Homo sapiens ACAP1 (Arf-GAP with coiled-coil, ANK repeat and PH domain-containing protein 1)

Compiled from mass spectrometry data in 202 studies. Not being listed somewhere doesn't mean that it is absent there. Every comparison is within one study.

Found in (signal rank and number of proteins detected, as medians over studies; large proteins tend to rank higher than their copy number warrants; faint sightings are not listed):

  memory T cells; #400 of 5500 (1 study)
  thymus; #360 of 3100 (1 study)
  RCC4 cells; #540 of 6300 (1 study)
  naive T cells; #550 of 5400 (1 study)
  B cells; #410 of 2900 (3 studies, 210 to 1800)
  kidney tubules; #560 of 5000 (1 study)
  oral squamous cell carcinoma; #560 of 4600 (1 study)
  CD4+ T cells; #730 of 7700 (3 studies, 540 to 3500)
  conventional CD4+ T cells; #480 of 3000 (1 study)
  umbilical cord blood; #410 of 2200 (1 study)
  regulatory T cells; #530 of 3100 (1 study)
  CD4+CCR6+ T cells; #670 of 5000 (1 study)
  CD3+ T cells; #560 of 3100 (1 study)
  induced regulatory T cells; #660 of 3500 (1 study)
  CD8+ T cells; #510 of 2100 (3 studies, 340 to 710)
  neutrophils; #660 of 3100 (4 studies, 420 to 1200)
  intestine; #620 of 2600 (1 study)
  low-density neutrophils; #710 of 3200 (1 study)
  activated CD4+ T cells; #740 of 3400 (1 study)
  HepaRG cells; #580 of 2000 (1 study)
  blood neutrophils; #810 of 3500 (10 studies, middle half 600 to 1100)
  CD34+ hematopoietic stem/progenitor cells; #1200 of 7000 (1 study)
  peripheral blood mononuclear cells; #1100 of 5900 (5 studies, 410 to 2200)
  melanoma tumor; #770 of 2700 (1 study)
  T cells; #910 of 3700 (7 studies, 270 to 1600)
  CD8+ CAR-T cells; #1200 of 6400 (1 study)
  B-ALL cells; #670 of 1800 (1 study)
  CD8+ T cell clones; #860 of 2800 (1 study)
  naive B cells; #930 of 3300 (2 studies, 560 to 1300)
  TEX cells; #1400 of 6800 (1 study)
  Ramos cells; #1400 of 6700 (2 studies, 1000 to 1800)
  lymphoblastoid cells; #1000 of 3600 (2 studies, 930 to 1200)
  peripheral blood leukocytes; #1100 of 4100 (1 study)
  MOLT-16 cells; #1000 of 3400 (1 study)
  white matter; #920 of 2600 (1 study)
  MUTZ-3 cells; #1200 of 4200 (1 study)
  lung alveoli; #770 of 1700 (1 study)
  sputum; #980 of 2600 (1 study)
  SD-1 cells; #1500 of 5700 (1 study)
  mobilized peripheral blood CD34+ cells; #1800 of 8300 (1 study)
  PEER cells; #1200 of 3400 (1 study)
  LX-2 cells; #1800 of 7300 (2 studies, 1500 to 2100)
  SEM cells; #1900 of 8100 (1 study)
  Jurkat cells; #1700 of 5900 (18 studies, middle half 1200 to 1900)
  AML blasts; #1700 of 5800 (2 studies, 900 to 2500)
  HSB-2 cells; #1300 of 3300 (1 study)
  CCRF-CEM cells; #1400 of 3600 (1 study)
  high-grade glioma; #1600 of 4600 (1 study)
  LOUCY cells; #1400 of 3600 (1 study)
  blood platelets; #1500 of 3700 (2 studies, 570 to 2300)
  leukemic stem/progenitor cells; #2100 of 7800 (1 study)
  spleen; #1400 of 3200 (1 study)
  ovarian tumor; #2300 of 8900 (1 study)
  lymphoma cell lines; #2300 of 9100 (1 study)
  P12-ICHIKAWA cells; #1400 of 3300 (1 study)
  bronchoalveolar lavage fluid; #1400 of 3200 (2 studies, 940 to 1900)
  umbilical vein endothelial cells; #1500 of 3500 (2 studies, 500 to 2500)
  pelvis; #1900 of 5400 (1 study)
  pelvis bone marrow; #1900 of 5500 (1 study)
  OPM-2 cells; #2400 of 8100 (1 study)
  T-ALL cells; #1800 of 4800 (2 studies, 760 to 2900)
  CD4+ CAR-T cells; #1900 of 5100 (1 study)
  NCI-H929 cells; #2500 of 8500 (1 study)
  ALL-SIL cells; #1600 of 3300 (1 study)
  bone marrow plasma cells; #2000 of 4900 (2 studies, 1100 to 2800)
  astrocytes; #1400 of 2400 (1 study)
  monocyte-derived macrophages; #1800 of 4300 (3 studies, 140 to 2900)
  KBM-7 cells; #2500 of 7500 (1 study)
  vertebra bone marrow; #2200 of 5400 (1 study)
  intermediate monocytes; #1900 of 4100 (1 study)
  gingival crevicular fluid (Homo sapiens with microbial community); #1500 of 2500 (1 study)
  kidney; #1600 of 2900 (1 study)
  ReN-derived astrocytes; #1500 of 2300 (1 study)
  chronic lymphocytic leukemia cells; #1900 of 3800 (3 studies, 920 to 2100)
  melanoma; #2700 of 7300 (1 study)
  U937 cells; #2300 of 5400 (6 studies, 1000 to 3100)
  iPSC-derived microglia; #2600 of 6700 (2 studies, 1800 to 3400)
  SET-2 cells; #2500 of 5900 (1 study)
  tonsil; #2300 of 5000 (1 study)
  vertebra; #2400 of 5700 (1 study)
  OCI-Ly1 cells; #2900 of 7900 (1 study)
  sonicate fluid; #1700 of 2700 (1 study)
  U1 cells (Homo sapiens with Human immunodeficiency virus 1); #2700 of 6400 (1 study)
  KG-1 cells; #2600 of 6000 (1 study)
  peripheral blood leukemia cells; #2500 of 5600 (3 studies, 2300 to 3500)
  UT-7 cells; #2600 of 5900 (1 study)
  monocytes; #1800 of 2800 (3 studies, 1100 to 2300)
  monocytes (Homo sapiens with Zika virus); #1800 of 2800 (1 study)
  HPB-ALL cells; #2000 of 3200 (1 study)
  nasal mucosa; #2200 of 4000 (1 study)
  AMO-1 cells; #2500 of 5300 (1 study)
  RC-K8 cells; #3100 of 7800 (1 study)
  keratinocytes; #2300 of 4300 (1 study)
  JJN-3 cells; #3200 of 8400 (1 study)
  RS4;11 cells; #2700 of 5800 (1 study)
  neural stem cell spheroids; #1800 of 2600 (1 study)
  colorectal tumor; #3200 of 8000 (2 studies, 2400 to 3900)
  metastatic pancreatic ductal adenocarcinoma tumor; #3000 of 7000 (1 study)
  CD34+ bone marrow cells; #2300 of 4100 (1 study)
  NB4 cells; #2500 of 4900 (2 studies, 1800 to 3300)
  induced pluripotent stem cells; #3600 of 9600 (3 studies, 3200 to 5100)
  AML cells; #2800 of 5400 (2 studies, 2600 to 2900)
  MM.1S cells; #2900 of 5900 (7 studies, 1600 to 4000)
  OCI-AML2 cells; #2800 of 5200 (2 studies, 2300 to 3200)
  LP-1 cells; #3400 of 8100 (1 study)
  germinal vesicle oocytes; #3000 of 6000 (1 study)
  colon; #2600 of 4600 (2 studies, 2300 to 2900)
  embryoid bodies; #3800 of 9500 (1 study)
  HMy2.C1R cells; #3400 of 7700 (1 study)
  ME-1 cells; #3000 of 5800 (1 study)
  JeKo-1 cells; #3000 of 5500 (1 study)
  skull bone marrow; #2700 of 4300 (1 study)
  lung tumor; #3100 of 5700 (2 studies, 3000 to 3100)
  peripheral blood AML blasts; #3000 of 5500 (1 study)
  brain microvascular endothelial cells; #2800 of 4500 (2 studies, 2300 to 3300)
  T2 cells; #2900 of 4700 (1 study)
  liver; #3500 of 7000 (2 studies, 1900 to 5200)
  pancreatic cancer cells; #3600 of 7000 (2 studies, 3200 to 4000)
  PLB-985 cells; #3400 of 5900 (1 study)
  head and neck squamous cell carcinoma tumor; #4200 of 9200 (1 study)
  HL-60 cells; #3300 of 5700 (3 studies, 1500 to 3400)
  skin-derived mast cells; #2800 of 4100 (1 study)
  HEL92.1.7 cells; #3400 of 5800 (1 study)
  MOLT-4 cells; #3300 of 5600 (2 studies)
  KG-1a cells; #3400 of 6000 (1 study)
  skull; #3200 of 5100 (1 study)
  NALM-6 cells; #4000 of 8100 (1 study)
  Burkitt lymphoma tumor; #3100 of 4900 (1 study)
  colon goblet cells; #3700 of 6800 (1 study)
  breast tumor; #3700 of 6700 (1 study)
  SKM-1 cells; #3600 of 6000 (1 study)
  lung; #4400 of 8800 (3 studies, 520 to 5300)
  pleura; #3600 of 5500 (1 study)
  HEK293T cells; #4900 of 9800 (2 studies, 4500 to 5200)
  breast; #4300 of 7300 (1 study)
  esophagus; #4000 of 6000 (1 study)
  MOLM-13 cells; #4600 of 7600 (2 studies, 2600 to 6500)
  pancreatic tumor; #4900 of 8200 (2 studies, 4700 to 5000)
  liver metastasis; #4600 of 7000 (1 study)
  jejunal enteroids; #4600 of 6700 (1 study)
  colon organoids; #4900 of 7400 (1 study)
  cultured cancer cells; #5600 of 8300 (1 study)

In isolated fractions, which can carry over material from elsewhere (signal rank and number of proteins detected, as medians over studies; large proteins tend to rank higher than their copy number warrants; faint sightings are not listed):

  primary NK cells, extracellular vesicles; #150 of 1700 (1 study)
  apoptotic bodies, extracellular vesicles; #370 of 2200 (1 study)
  liver, RIPA-insoluble fraction; #370 of 1600 (1 study)
  pancreatic ductal adenocarcinoma cells, secretome; #580 of 3100 (1 study)
  Jurkat cells, extracellular vesicles; #720 of 4100 (2 studies, 620 to 810)

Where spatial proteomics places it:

  cytosol (UniProt gives recycling endosome membrane); HaCaT cells

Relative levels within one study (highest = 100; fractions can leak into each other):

  haematopoietic and lymphoid cancer cell lines 100, biliary tract cancer cell lines 32, stomach cancer cell lines 31, lung cancer cell lines 27, down to upper aerodigestive tract cancer cell lines 12
  Kupffer cells 100
  KOPN-8 cells cell surface 100, EBV B lymphoblastoid cells cell surface 79, SEM cells cell surface 49, BEL-1 cells cell surface 40, down to TOM-1 cells cell surface 28
  SD-1 cells 100, SET-2 cells 45, MOLM-13 cells 40, KG-1 cells 40, down to EOL-1 cells 2
  TALL-104 cells 100, PEER cells 53, COG-LL-332h cells 51, Jurkat cells 50, down to MN-60 cells 15
  Jurkat cells 100, K562 cells 6
  Jurkat cells 100, MCF7 cells 1, U2OS cells 1, K562 cells 1, down to A549 cells 1
  NOMO-1 cells 100, MOLM-16 cells 10, K562 cells 7

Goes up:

  TGS1 knockdown vs control shRNA, in human acute myeloid leukaemia cells: quantified only in TGS1 knockdown (n=3)
  7 days storage vs immediate processing, citrate tube, in large extracellular vesicles isolated from blood plasma of healthy adults: quantified only in Citrate 7 d (n=3)
  venetoclax-azacitidine resistant subline vs parental, in human HL-60 acute myeloid leukemia cells: 1.6-fold (n=4)
  CAVIN1 knockdown vs non-targeting control siRNA, in human HT-29 colorectal adenocarcinoma cells: 1.7-fold (n=6)
  10 mM FAC vs untreated, in human Huh7 hepatoma cells: 2-fold (n=4)
  Zika virus infection vs mock, in empty-vector control cells, in human Huh7.5 hepatoma cells transduced with lentivirus: 2-fold (n=4)
  dengue virus 2 infection vs mock, in empty-vector control cells, in human Huh7.5 hepatoma cells transduced with lentivirus: 1.6-fold (n=5)
  iPSC 201B7 vs parental dermal fibroblasts, in human induced pluripotent stem cells 201B7 vs human dermal fibroblasts HDF1388 in culture: quantified only in iPSC (n=3)
  lymphocyte-rich hepatocellular carcinoma vs adjacent normal tissue, in formalin-fixed paraffin-embedded liver tissue from patients with hepatocellular carcinoma: 5-fold (n=13)
  LPS (100 ng/ml, 4 h) vs unstimulated, in CD14+ monocytes purified from human peripheral blood and cultured 4 h in RPMI with 5% FCS: 2.4-fold (n=5)
  periprosthetic joint infection vs non-infectious arthroplasty failure, in sonicate fluid from arthroplasty components removed at revision surgery from people: 3-fold (n=24)
  MS chronic inactive lesion vs control white matter, in laser-microdissected formalin-fixed post-mortem human brain tissue: 2.9-fold (n=3)

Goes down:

  EBV infection (2 days) vs uninfected, in primary B cells isolated from human peripheral blood and cultured: 1.7-fold (n=3)
  EBV infection (4 days) vs uninfected, in primary B cells isolated from human peripheral blood and cultured: 1.9-fold (n=3)
  EBV infection (7 days) vs uninfected, in primary B cells isolated from human peripheral blood and cultured: 1.8-fold (n=3)
  EBV infection (14 days) vs uninfected, in primary B cells isolated from human peripheral blood and cultured: 1.4-fold (n=3)
  EBV infection (28 days) vs uninfected, in primary B cells isolated from human peripheral blood and cultured: 1.6-fold (n=3)
  embryoid bodies vs iPSCs, in embryoid bodies differentiated from human hi12 iPSCs vs human hi12 induced pluripotent stem cells: 5.1-fold (n=3)
  CB093 (24 h) vs DMSO, in human HCT-116 colon cancer cells: 4.8-fold (n=4)
  narciclasine (24 h) vs DMSO, in human HMC3 microglial cells: 1.9-fold (n=3)
  Torin2 (24 h) vs DMSO, in human HMC3 microglial cells: 4.6-fold (n=3)
  10 mM FAC with copper vs 10 mM FAC alone, in human Huh7 hepatoma cells: 2.7-fold (n=4)
  day 17 of differentiation vs day 0, in human induced pluripotent stem cells differentiated into keratinocytes in culture: quantified only in Day 0 (n=5)
  day 10 of neuronal differentiation vs undifferentiated iPSCs, in human KOLF2.1J iPSCs differentiated into neurons in culture: quantified only in day 0 (n=5)
  day 14 of neuronal differentiation vs undifferentiated iPSCs, in human KOLF2.1J iPSCs differentiated into neurons in culture: quantified only in day 0 (n=5)
  ELX/TEZ/IVA treatment vs baseline before treatment, in sputum of people with cystic fibrosis: 1.7-fold (n=23)
  chronic vs acute stimulation at day 6, in in vitro stimulated primary human T cells: 1.7-fold (n=3)

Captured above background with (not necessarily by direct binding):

  anti-DCAF1 pull-down vs IgG pull-down, VPR08 (150)-treated cells, in immunoprecipitates from human JJN3 myeloma cells: quantified only in DCAF1 VPR08 150 (n=3)

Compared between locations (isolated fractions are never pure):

  nucleus vs cytosol, resting cells, in Homo sapiens CD4+ T cells: 4.3-fold lower (n=3)
  membrane/organelle fraction vs cytosol, resting cells, in Homo sapiens CD4+ T cells: 2.9-fold lower (n=3)
  monocytes vs CD8+ T cells, in Homo sapiens: 4.3-fold lower (n=4)
  RS4;11 B-ALL cells vs EBV B lymphoblastoid cells, in Homo sapiens cell surface: quantified only in EBV B cells (n=3)
  skull vs pelvis, in Homo sapiens: 1.7-fold lower (n=15)
  white matter vs cortex in control brain, in laser-microdissected formalin-fixed post-mortem human brain tissue: 2.1-fold lower (n=3)

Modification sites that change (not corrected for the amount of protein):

  T739 phosphorylation (Q15027): 30 min anti-IgM stimulation vs unstimulated, both with DMSO solvent, in human BL-2 Burkitt lymphoma cells: 1.4-fold higher (n=2)
  T739 phosphorylation (Q15027): activation for 6 h vs unstimulated, in human Jurkat T cells: 1.9-fold lower (n=3)
  T739 phosphorylation (Q15027): activation for 18 h vs unstimulated, in human Jurkat T cells: 2-fold lower (n=3)